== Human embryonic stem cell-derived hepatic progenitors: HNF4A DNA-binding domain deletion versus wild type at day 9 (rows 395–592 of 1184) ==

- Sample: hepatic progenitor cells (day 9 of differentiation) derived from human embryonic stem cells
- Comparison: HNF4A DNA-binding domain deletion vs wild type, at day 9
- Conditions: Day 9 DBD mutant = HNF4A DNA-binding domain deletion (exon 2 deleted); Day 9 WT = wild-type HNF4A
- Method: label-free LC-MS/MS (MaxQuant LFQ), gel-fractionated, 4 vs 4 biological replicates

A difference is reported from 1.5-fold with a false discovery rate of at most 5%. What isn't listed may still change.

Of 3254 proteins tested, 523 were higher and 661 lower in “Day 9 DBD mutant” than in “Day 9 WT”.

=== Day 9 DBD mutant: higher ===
- FARP1; 2.1x, 4/4 agree
- TUBB2A; 2.1x, 4/4 agree
- TIGAR; 2.1x, 4/4 agree
- BTAF1; 2.1x, 4/4 agree
- EFHD2; 2.1x, 4/4 agree
- RTF1; 2.1x, 4/4 agree
- TRMT6; 2.1x, 4/4 agree
- MAGOHB; 2.1x, 4/4 agree
- RTL8C/RTL8B; 2.1x, 4/4 agree
- TOMM34; 2x, 4/4 agree
- PCBD1; 2x, 4/4 agree
- CHAMP1; 2x, 3/3 agree
- SAE1; 2x, 4/4 agree
- KIT; 2x, 4/4 agree
- PVR; 2x, 4/4 agree
- NUDT11; 2x, 4/4 agree
- AK1; 2x, 4/4 agree
- SPTBN1; 2x, 4/4 agree
- PPP1R7; 2x, 4/4 agree
- LAGE3; 2x, 4/4 agree
- INTS1; 2x, 4/4 agree
- TARDBP; 2x, 4/4 agree
- SMARCB1; 2x, 4/4 agree
- OXSR1; 2x, 4/4 agree
- ADSS2; 2x, 4/4 agree
- PLCG1; 2x, 4/4 agree
- DDX46; 2x, 4/4 agree
- JPT2; 2x, 4/4 agree
- MAP1B; 2x, 4/4 agree
- TRIM28; 2x, 4/4 agree
- SCRIB; 2x, 4/4 agree
- SMARCA5; 2x, 4/4 agree
- ASRGL1; 2x, 4/4 agree
- APPL2; 2x, 4/4 agree
- RAB13; 2x, 3/3 agree
- PGK1; 2x, 4/4 agree
- GDI1; 2x, 4/4 agree
- CAST; 2x, 4/4 agree
- HDGFL2; 2x, 4/4 agree
- SUPT16H; 2x, 4/4 agree
- TRMT61A; 2x, 3/3 agree
- SCLY; 2x, 4/4 agree
- ARL8A; 2x, 4/4 agree
- PDXP; 2x, 4/4 agree
- CSNK2A1; 2x, 4/4 agree
- PAFAH1B3; 2x, 4/4 agree
- TBC1D13; 2x, 4/4 agree
- PTPN13; 2x, 4/4 agree
- ARRB1; 2x, 4/4 agree
- CTR9; 2x, 4/4 agree
- SRP14; 1.9x, 4/4 agree
- RPRD1A; 1.9x, 4/4 agree
- PBRM1; 1.9x, 4/4 agree
- IMPA1; 1.9x, 4/4 agree
- GJA1; 1.9x, 4/4 agree
- ASF1A; 1.9x, 4/4 agree
- NELFB; 1.9x, 4/4 agree
- PTMS; 1.9x, 2/2 agree
- MRE11; 1.9x, 4/4 agree
- TUBB8; 1.9x, 4/4 agree
- RPA1; 1.9x, 4/4 agree
- TRUB1; 1.9x, 4/4 agree
- HMGB3; 1.9x, 4/4 agree
- BLVRA; 1.9x, 4/4 agree
- PLCG2; 1.9x, 4/4 agree
- SMARCE1; 1.9x, 4/4 agree
- CSNK2A2; 1.9x, 4/4 agree
- LBR; 1.9x, 4/4 agree
- DHX15; 1.9x, 4/4 agree
- EFL1; 1.9x, 4/4 agree
- SLC12A2; 1.9x, 4/4 agree
- FSCN1; 1.9x, 4/4 agree
- AMOT; 1.9x, 4/4 agree
- ANP32E; 1.9x, 4/4 agree
- TP53RK; 1.9x, 4/4 agree
- SMC1A; 1.9x, 4/4 agree
- CTDP1; 1.9x, 4/4 agree
- EXOC7; 1.9x, 4/4 agree
- CBS; 1.9x, 4/4 agree
- FLRT3; 1.9x, 4/4 agree
- RBM8A; 1.9x, 4/4 agree
- PFKM; 1.9x, 4/4 agree
- SPR; 1.9x, 4/4 agree
- SORD; 1.9x, 4/4 agree
- CSTF1; 1.9x, 4/4 agree
- DUSP23; 1.9x, 4/4 agree
- SELENOH; 1.9x, 4/4 agree
- CASK; 1.9x, 4/4 agree
- WDR5; 1.9x, 4/4 agree
- UBA6; 1.9x, 4/4 agree
- IRGQ; 1.8x, 4/4 agree
- RAP2B; 1.8x, 4/4 agree
- RBBP4; 1.8x, 4/4 agree
- LTA4H; 1.8x, 4/4 agree
- CDC42BPB; 1.8x, 4/4 agree
- SPTAN1; 1.8x, 4/4 agree
- ZNF207; 1.8x, 4/4 agree
- INPPL1; 1.8x, 4/4 agree
- FABP5; 1.8x, 4/4 agree

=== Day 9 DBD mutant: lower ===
- PITRM1; 2.4x, 4/4 agree
- ATP5F1D; 2.4x, 4/4 agree
- PMPCB; 2.4x, 4/4 agree
- TRIP10; 2.4x, 4/4 agree
- NSDHL; 2.4x, 4/4 agree
- TBCA; 2.4x, 4/4 agree
- TEX264; 2.4x, 4/4 agree
- LSS; 2.4x, 4/4 agree
- GBF1; 2.4x, 4/4 agree
- AK2; 2.4x, 4/4 agree
- NDUFA6; 2.4x, 4/4 agree
- TRIP11; 2.4x, 4/4 agree
- TRIM24; 2.4x, 4/4 agree
- CDK2; 2.4x, 4/4 agree
- ECE1; 2.4x, 2/2 agree
- TM9SF2; 2.4x, 4/4 agree
- FDX1; 2.3x, 3/3 agree
- EPHX1; 2.3x, 4/4 agree
- FADS2; 2.3x, 4/4 agree
- LYRM7; 2.3x, 4/4 agree
- ECH1; 2.3x, 4/4 agree
- SURF4; 2.3x, 4/4 agree
- MPC2; 2.3x, 4/4 agree
- MMUT; 2.3x, 4/4 agree
- RAB43; 2.3x, 4/4 agree
- LMF2; 2.3x, 4/4 agree
- ATP5PD; 2.3x, 4/4 agree
- SURF1; 2.3x, 3/3 agree
- CALU; 2.3x, 4/4 agree
- CPOX; 2.3x, 4/4 agree
- SPINT2; 2.3x, 3/3 agree
- NDUFC2/NDUFC2-KCTD14; 2.3x, 3/3 agree
- HSP90B1; 2.3x, 4/4 agree
- AK4; 2.3x, 4/4 agree
- CPPED1; 2.3x, 4/4 agree
- CMTM6; 2.3x, 4/4 agree
- KLC4; 2.3x, 4/4 agree
- PACSIN2; 2.3x, 4/4 agree
- FTL; 2.3x, 4/4 agree
- FAM114A1; 2.3x, 4/4 agree
- CLPTM1; 2.2x, 4/4 agree
- ATP6V0D1; 2.2x, 4/4 agree
- FASN; 2.2x, 4/4 agree
- SBDS; 2.2x, 4/4 agree
- STX12; 2.2x, 4/4 agree
- SERPINE2; 2.2x, 4/4 agree
- NDUFS3; 2.2x, 4/4 agree
- RFK; 2.2x, 4/4 agree
- DECR1; 2.2x, 4/4 agree
- DIAPH1; 2.2x, 4/4 agree
- SELENOS; 2.2x, 4/4 agree
- DHCR7; 2.2x, 4/4 agree
- PDIA4; 2.2x, 4/4 agree
- HMOX2; 2.2x, 4/4 agree
- SAR1A; 2.2x, 4/4 agree
- NFU1; 2.2x, 4/4 agree
- ACBD3; 2.2x, 4/4 agree
- BAG3; 2.2x, 4/4 agree
- GOLPH3; 2.2x, 4/4 agree
- CDK1; 2.2x, 4/4 agree
- SORBS3; 2.2x, 4/4 agree
- PYGL; 2.2x, 4/4 agree
- CMPK1; 2.2x, 4/4 agree
- TNS3; 2.2x, 3/3 agree
- CAMSAP3; 2.2x, 4/4 agree
- NDUFV1; 2.2x, 4/4 agree
- SH3GL1; 2.2x, 4/4 agree
- DNAAF5; 2.2x, 2/2 agree
- GPR107; 2.2x, 2/2 agree
- ARFGAP3; 2.1x, 3/3 agree
- PI4K2A; 2.1x, 4/4 agree
- OGDH; 2.1x, 4/4 agree
- SDHB; 2.1x, 4/4 agree
- RBPMS; 2.1x, 2/2 agree
- GOLGA4; 2.1x, 4/4 agree
- VDAC3; 2.1x, 4/4 agree
- AGPAT3; 2.1x, 2/2 agree
- GRPEL1; 2.1x, 4/4 agree
- TTC38; 2.1x, 3/3 agree
- NES; 2.1x, 3/3 agree
- AK3; 2.1x, 4/4 agree
- ENPEP; 2.1x, 4/4 agree
- ACO2; 2.1x, 4/4 agree
- NPC1; 2.1x, 4/4 agree
- HSPD1; 2.1x, 4/4 agree
- PTPRF; 2.1x, 4/4 agree
- PLOD3; 2.1x, 4/4 agree
- PDIA3; 2.1x, 4/4 agree
- SPINT1; 2.1x, 4/4 agree
- CYB5R3; 2.1x, 4/4 agree
- ACOT13; 2.1x, 4/4 agree
- PYCR1; 2.1x, 4/4 agree
- AASS; 2.1x, 4/4 agree
- TFRC; 2.1x, 4/4 agree
- CHKA; 2.1x, 2/2 agree
- MERTK; 2.1x, 4/4 agree
- NDUFB5; 2.1x, 4/4 agree
- DDT/DDTL; 2.1x, 4/4 agree
- SEC23A; 2.1x, 4/4 agree